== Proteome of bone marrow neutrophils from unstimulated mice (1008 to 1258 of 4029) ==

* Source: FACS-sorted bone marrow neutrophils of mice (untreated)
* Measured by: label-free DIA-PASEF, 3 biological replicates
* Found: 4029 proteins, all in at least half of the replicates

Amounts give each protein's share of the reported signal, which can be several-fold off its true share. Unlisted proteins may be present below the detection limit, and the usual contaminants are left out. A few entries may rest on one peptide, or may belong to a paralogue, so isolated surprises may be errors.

Eukaryotic translation initiation factor 3 subunit E (Eif3e): 110 ppm; Diphosphoinositol polyphosphate phosphohydrolase 1 (Nudt3): 110 ppm; 26S proteasome regulatory subunit 8 (Psmc5): 110 ppm; Small ribosomal subunit protein eS1 (Rps3a): 110 ppm; Bromodomain-containing protein 4 (Brd4): 110 ppm; Lysozyme C-1 (Lyz1): 110 ppm; Acidic leucine-rich nuclear phosphoprotein 32 family member E (Anp32e): 110 ppm; Unconventional myosin-XVIIIa (Myo18a): 110 ppm; V-type proton ATPase subunit S1 (Atp6ap1): 110 ppm; 5'(3')-deoxyribonucleotidase, cytosolic type (Nt5c): 110 ppm; Structural maintenance of chromosomes protein 2 (Smc2): 110 ppm; Very-long-chain 3-oxoacyl-CoA reductase (Hsd17b12): 110 ppm; Small ribosomal subunit protein uS15 (Rps13): 110 ppm; U2 snRNP-associated SURP motif-containing protein (U2surp): 110 ppm; Protein transport protein Sec61 subunit alpha isoform 1 (Sec61a1): 110 ppm; Aldo-keto reductase family 1 member B1 (Akr1b1): 110 ppm.
Proteasome subunit beta type-10 (Psmb10): 110 ppm; Dual specificity mitogen-activated protein kinase kinase 1 (Map2k1): 110 ppm; Ras-related protein Rab-10 (Rab10): 110 ppm; Anterior gradient protein 2 homolog (Agr2): 110 ppm; Zinc finger CCCH domain-containing protein 4 (Zc3h4): 110 ppm; SWI/SNF-related matrix-associated actin-dependent regulator of chromatin subfamily E member 1 (Smarce1): 110 ppm; Ribonuclease T2-A (Rnaset2a/Rnaset2b): 110 ppm; Striatin (Strn): 110 ppm; Ectonucleoside triphosphate diphosphohydrolase 1 (Entpd1): 110 ppm; Amyloid beta A4 precursor protein-binding family B member 1-interacting protein (Apbb1ip): 110 ppm; Transcriptional regulator protein Pur-beta (Purb): 110 ppm; 2'-5'-oligoadenylate synthase 3 (Oas3): 110 ppm; LIM domain and actin-binding protein 1 (Lima1): 110 ppm; Major facilitator superfamily domain-containing protein 10 (Mfsd10): 110 ppm; Calcineurin B homologous protein 1 (Chp1): 110 ppm; Splicing factor 3A subunit 1 (Sf3a1): 110 ppm.
Cytoplasmic dynein 1 light intermediate chain 1 (Dync1li1): 110 ppm; 26S proteasome non-ATPase regulatory subunit 2 (Psmd2): 110 ppm; Abl interactor 1 (Abi1): 110 ppm; Serine/threonine-protein kinase N1 (Pkn1): 110 ppm; C5a anaphylatoxin chemotactic receptor 1 (C5ar1): 110 ppm; Peptidyl-prolyl cis-trans isomerase FKBP3 (Fkbp3): 100 ppm; Cytoplasmic FMR1-interacting protein 2 (Cyfip2): 100 ppm; Voltage-gated potassium channel subunit beta-2 (Kcnab2): 100 ppm; Keratin, type I cytoskeletal 20 (Krt20): 100 ppm; Basigin (Bsg): 100 ppm; Hsc70-interacting protein (St13): 100 ppm; Serrate RNA effector molecule homolog (Srrt): 100 ppm; Interferon-induced GTP-binding protein Mx2 (Mx2): 100 ppm; Septin-5 (Septin5): 100 ppm; U6 snRNA-associated Sm-like protein LSm2 (Lsm2): 100 ppm; Thioredoxin domain-containing protein 5 (Txndc5): 100 ppm.
Choline-phosphate cytidylyltransferase A (Pcyt1a): 100 ppm; Delta(3,5)-Delta(2,4)-dienoyl-CoA isomerase, mitochondrial (Ech1): 100 ppm; Serine protease HTRA2, mitochondrial (Htra2): 100 ppm; Vigilin (Hdlbp): 100 ppm; Lupus La protein homolog (Ssb): 100 ppm; Complement component receptor 1-like protein (Cr1l): 100 ppm; Rab11 family-interacting protein 1 (Rab11fip1): 100 ppm; Eukaryotic translation initiation factor 3 subunit G (Eif3g): 100 ppm; Phospholipid hydroperoxide glutathione peroxidase GPX4 (Gpx4): 100 ppm; Chromodomain-helicase-DNA-binding protein 4 (Chd4): 100 ppm; Acetyl-CoA acetyltransferase, mitochondrial (Acat1): 100 ppm; Serine/arginine repetitive matrix protein 1 (Srrm1): 100 ppm; Dynein light chain roadblock-type 1 (Dynlrb1): 100 ppm; Vacuolar protein-sorting-associated protein 36 (Vps36): 100 ppm; Membrane-associated progesterone receptor component 1 (Pgrmc1): 100 ppm; MOB kinase activator 1B (Mob1b/Mob1a): 100 ppm.
Disintegrin and metalloproteinase domain-containing protein 8 (Adam8): 100 ppm; Stromal membrane-associated protein 2 (Smap2): 100 ppm; Complement component 1 Q subcomponent-binding protein, mitochondrial (C1qbp): 100 ppm; Branched-chain-amino-acid aminotransferase, mitochondrial (Bcat2): 100 ppm; Calcineurin subunit B type 1 (Ppp3r1): 100 ppm; Inositol 1,4,5-trisphosphate-gated calcium channel ITPR2 (Itpr2): 100 ppm; Filamin-C (Flnc): 100 ppm; AMP deaminase 3 (Ampd3): 100 ppm; Ras-related protein Rab-8B (Rab8b): 100 ppm; Cell division cycle 5-like protein (Cdc5l): 100 ppm; KH domain-containing RNA-binding protein QKI (Qki): 100 ppm; Isocitrate dehydrogenase [NAD] subunit alpha, mitochondrial (Idh3a): 100 ppm; Antigen peptide transporter 1 (Tap1): 100 ppm; Tubulointerstitial nephritis antigen-like (Tinagl1): 100 ppm; Septin-9 (Septin9): 100 ppm; Rabankyrin-5 (Ankfy1): 100 ppm.
Tyrosine-protein kinase JAK1 (Jak1): 100 ppm; Schlafen family member 1 (Slfn1): 100 ppm; RNA-splicing ligase RtcB homolog (Rtcb): 100 ppm; Small ubiquitin-related modifier 1 (Sumo1): 100 ppm; PDZ and LIM domain protein 7 (Pdlim7): 100 ppm; Regulator of G-protein signaling 19 (Rgs19): 100 ppm; Glia maturation factor beta (Gmfb): 100 ppm; Arginine--tRNA ligase, cytoplasmic (Rars1): 100 ppm; S-phase kinase-associated protein 1 (Skp1): 100 ppm; Exportin-2 (Cse1l): 100 ppm; U5 small nuclear ribonucleoprotein 200 kDa helicase (Snrnp200): 100 ppm; Synaptobrevin homolog YKT6 (Ykt6): 100 ppm; Programmed cell death protein 5 (Pdcd5): 99 ppm; 26S proteasome regulatory subunit 4 (Psmc1): 99 ppm; WD repeat-containing protein 5 (Wdr5): 99 ppm; Clathrin interactor 1 (Clint1): 99 ppm.
Mechanosensitive cation channel TMEM63A (Tmem63a): 99 ppm; Translationally-controlled tumor protein (Tpt1): 99 ppm; Protein tyrosine phosphatase type IVA 1 (Ptp4a1): 99 ppm; 26S proteasome non-ATPase regulatory subunit 1 (Psmd1): 99 ppm; Protein transport protein Sec31A (Sec31a): 99 ppm; Ras-related protein Rab-35 (Rab35): 99 ppm; GTPase NRas (Nras): 99 ppm; Small ribosomal subunit protein uS7 (Rps5): 98 ppm; Toll-interacting protein (Tollip): 98 ppm; Phosphatidylinositol-3,5-bisphosphate 3-phosphatase MTMR3 (Mtmr3): 98 ppm; Serine/threonine-protein phosphatase PP1-beta catalytic subunit (Ppp1cb): 98 ppm; Dolichyl-diphosphooligosaccharide--protein glycosyltransferase subunit STT3B (Stt3b): 98 ppm; Calcyclin-binding protein (Cacybp): 98 ppm; Nck-associated protein 1-like (Nckap1l): 98 ppm; ATPase inhibitor, mitochondrial (Atp5if1): 98 ppm; ATP synthase F(1) complex subunit delta, mitochondrial (Atp5f1d): 98 ppm.
Di-N-acetylchitobiase (Ctbs): 98 ppm; GEM-interacting protein (Gmip): 97 ppm; Nuclear pore complex protein Nup50 (Nup50): 97 ppm; Heat shock-related 70 kDa protein 2 (Hspa2): 97 ppm; Eukaryotic translation initiation factor 3 subunit D (Eif3d): 97 ppm; Bifunctional purine biosynthesis protein ATIC (Atic): 97 ppm; Valine--tRNA ligase (Vars1): 97 ppm; NADH dehydrogenase [ubiquinone] 1 alpha subcomplex subunit 13 (Ndufa13): 97 ppm; Interleukin-1 receptor type 1 (Il1r1): 97 ppm; Integrin alpha-5 (Itga5): 97 ppm; Tubulin beta-6 chain (Tubb6): 97 ppm; Small ribosomal subunit protein eS26 (Rps26): 97 ppm; Sp110 nuclear body protein (Sp110): 97 ppm; Cyclin-dependent kinase inhibitor 1B (Cdkn1b): 97 ppm; Cell cycle and apoptosis regulator protein 2 (Ccar2): 96 ppm; Superoxide dismutase [Cu-Zn] (Sod1): 96 ppm.
Sodium/potassium-transporting ATPase subunit alpha-3 (Atp1a3): 96 ppm; DNA (cytosine-5)-methyltransferase 1 (Dnmt1): 96 ppm; 26S proteasome regulatory subunit 10B (Psmc6): 96 ppm; Vitronectin (Vtn): 96 ppm; PDZ and LIM domain protein 2 (Pdlim2): 96 ppm; Farnesyl pyrophosphate synthase (Fdps): 96 ppm; Sorting nexin-1 (Snx1): 96 ppm; SH3 domain-binding protein 1 (Sh3bp1): 96 ppm; Nicotinamide phosphoribosyltransferase (Nampt): 96 ppm; Proteasome subunit alpha type-4 (Psma4): 96 ppm; Cleavage and polyadenylation specificity factor subunit 6 (Cpsf6): 96 ppm; Peroxisomal acyl-coenzyme A oxidase 3 (Acox3): 95 ppm; Lysosomal protective protein (Ctsa): 95 ppm; Aminoacyl tRNA synthase complex-interacting multifunctional protein 1 (Aimp1): 95 ppm; Disintegrin and metalloproteinase domain-containing protein 10 (Adam10): 95 ppm; Protein phosphatase 1G (Ppm1g): 95 ppm.
H/ACA ribonucleoprotein complex subunit DKC1 (Dkc1): 95 ppm; Protein canopy homolog 3 (Cnpy3): 95 ppm; ATP synthase F(0) complex subunit 8 (Mtatp8): 95 ppm; Signal peptidase complex subunit 3 (Spcs3): 95 ppm; Neutral cholesterol ester hydrolase 1 (Nceh1): 95 ppm; Ribonucleoprotein PTB-binding 1 (Raver1): 95 ppm; Glyoxalase domain-containing protein 4 (Glod4): 95 ppm; Chitotriosidase-1 (Chit1): 95 ppm; Myotubularin (Mtm1): 94 ppm; Coatomer subunit zeta-1 (Copz1): 94 ppm; ADP-ribosylation factor-like protein 8A (Arl8a): 94 ppm; Extended synaptotagmin-2 (Esyt2): 94 ppm; Protein RER1 (Rer1): 94 ppm; Triggering receptor expressed on myeloid cells 3 (Trem3): 94 ppm; Alkyldihydroxyacetonephosphate synthase, peroxisomal (Agps): 94 ppm; AMP deaminase 2 (Ampd2): 94 ppm.
NEDD8-conjugating enzyme Ubc12 (Ube2m): 94 ppm; RWD domain-containing protein 1 (Rwdd1): 94 ppm; Thioredoxin-related transmembrane protein 1 (Tmx1): 94 ppm; NADH-ubiquinone oxidoreductase 75 kDa subunit, mitochondrial (Ndufs1): 94 ppm; SERPINE1 mRNA-binding protein 1 (Serbp1): 94 ppm; Gamma-soluble NSF attachment protein (Napg): 94 ppm; C-C motif chemokine 6 (Ccl6): 94 ppm; Programmed cell death protein 6 (Pdcd6): 94 ppm; Tropomyosin alpha-4 chain (Tpm4): 94 ppm; S-adenosylmethionine synthase isoform type-2 (Mat2a): 94 ppm; Coatomer subunit delta (Arcn1): 94 ppm; Galactocerebrosidase (Galc): 94 ppm; Trifunctional enzyme subunit alpha, mitochondrial (Hadha): 93 ppm; Signal peptide peptidase (Hm13): 93 ppm; Enoyl-CoA delta isomerase 1, mitochondrial (Eci1): 93 ppm; ARF GTPase-activating protein GIT2 (Git2): 93 ppm.
Glycine--tRNA ligase (Gars1): 93 ppm; Importin-5 (Ipo5): 93 ppm; 2,4-dienoyl-CoA reductase [(3E)-enoyl-CoA-producing], mitochondrial (Decr1): 93 ppm; Transmembrane 9 superfamily member 2 (Tm9sf2): 93 ppm; Calumenin (Calu): 93 ppm; Signal transducer and activator of transcription 3 (Stat3): 93 ppm; STE20-like serine/threonine-protein kinase (Slk): 93 ppm; RNA-binding protein 3 (Rbm3): 93 ppm; E3 ubiquitin-protein ligase CBL (Cbl): 93 ppm; Fibrinogen alpha chain (Fga): 93 ppm; Signal peptidase complex catalytic subunit SEC11C (Sec11c): 93 ppm; Radixin (Rdx): 93 ppm; Lysosomal acid lipase/cholesteryl ester hydrolase (Lipa): 92 ppm; Ubiquitin-conjugating enzyme E2 K (Ube2k): 92 ppm; 26S proteasome non-ATPase regulatory subunit 7 (Psmd7): 92 ppm; C-type lectin domain family 12 member A (Clec12a): 92 ppm.
Bridging integrator 2 (Bin2): 92 ppm; Serine/threonine-protein phosphatase 6 regulatory ankyrin repeat subunit B (Ankrd44): 92 ppm; Rho-associated protein kinase 1 (Rock1): 92 ppm; Voltage-gated hydrogen channel 1 (Hvcn1): 92 ppm; Vesicle-associated membrane protein 5 (Vamp5): 92 ppm; Sortilin (Sort1): 92 ppm; Alpha-N-acetylgalactosaminidase (Naga): 92 ppm; 2'-5'-oligoadenylate synthase 1A (Oas1a): 92 ppm; Cleavage and polyadenylation specificity factor subunit 5 (Nudt21): 92 ppm; Monofunctional C1-tetrahydrofolate synthase, mitochondrial (Mthfd1l): 92 ppm; Phosphoribosylformylglycinamidine synthase (Pfas): 92 ppm; Proline-serine-threonine phosphatase-interacting protein 1 (Pstpip1): 92 ppm; Eukaryotic translation initiation factor 3 subunit B (Eif3b): 92 ppm; Hormone-sensitive lipase (Lipe): 91 ppm; U5 small nuclear ribonucleoprotein 40 kDa protein (Snrnp40): 91 ppm; Splicing factor U2AF 35 kDa subunit (U2af1): 91 ppm.
Pleckstrin homology domain-containing family O member 2 (Plekho2): 91 ppm; Alpha-mannosidase 2 (Man2a1): 91 ppm; Signal peptidase complex catalytic subunit SEC11A (Sec11a): 91 ppm; Eukaryotic translation initiation factor 2 subunit 2 (Eif2s2): 91 ppm; LRP chaperone MESD (Mesd): 91 ppm; Nuclear pore complex protein Nup98-Nup96 (Nup98): 91 ppm; WD40 repeat-containing protein SMU1 (Smu1): 91 ppm; Protein kinase C beta type (Prkcb): 90 ppm; Obg-like ATPase 1 (Ola1): 90 ppm; Pterin-4-alpha-carbinolamine dehydratase 2 (Pcbd2): 90 ppm; Proteasome subunit beta type-8 (Psmb8): 90 ppm; Bifunctional glutamate/proline--tRNA ligase (Eprs1): 90 ppm; NADH dehydrogenase [ubiquinone] 1 beta subcomplex subunit 10 (Ndufb10): 90 ppm; U6 snRNA-associated Sm-like protein LSm7 (Lsm7): 90 ppm; B-cell CLL/lymphoma 7 protein family member C (Bcl7c): 90 ppm; Host cell factor 1 (Hcfc1): 90 ppm.
CD82 antigen (Cd82): 90 ppm; Tubulin-specific chaperone A (Tbca): 90 ppm; Protein C19orf12 homolog (Q8WUR0): 90 ppm; Sialoadhesin (Siglec1): 90 ppm; Ras GTPase-activating-like protein IQGAP2 (Iqgap2): 90 ppm; Ribosome-binding protein 1 (Rrbp1): 90 ppm; Vacuolar protein sorting-associated protein 26A (Vps26a): 90 ppm; Peptidyl-prolyl cis-trans isomerase H (Ppih): 89 ppm; Sphingolipid delta(4)-desaturase DES1 (Degs1): 89 ppm; Cytochrome c oxidase subunit 6C (Cox6c): 89 ppm; Rho GTPase-activating protein 15 (Arhgap15): 89 ppm; Structural maintenance of chromosomes protein 1A (Smc1a): 89 ppm; Dihydrolipoyl dehydrogenase, mitochondrial (Dld): 89 ppm; Tubulin-folding cofactor B (Tbcb): 89 ppm; Protein phosphatase 1 regulatory subunit 7 (Ppp1r7): 89 ppm; Transcriptional repressor p66 alpha (Gatad2a): 88 ppm.
Platelet-activating factor acetylhydrolase IB subunit beta (Pafah1b1): 88 ppm; Diphosphoinositol polyphosphate phosphohydrolase 2 (Nudt4): 88 ppm; Serine/arginine-rich splicing factor 9 (Srsf9): 88 ppm; MAP kinase-activated protein kinase 2 (Mapkapk2): 88 ppm; Peptidyl-prolyl cis-trans isomerase FKBP4 (Fkbp4): 88 ppm; AP-1 complex subunit mu-1 (Ap1m1): 88 ppm; Alpha-2-HS-glycoprotein (Ahsg): 88 ppm; Metalloproteinase inhibitor 2 (Timp2): 88 ppm; Dedicator of cytokinesis protein 11 (Dock11): 88 ppm; Cleavage stimulation factor subunit 2 (Cstf2): 88 ppm; Protein BRICK1 (Brk1): 88 ppm.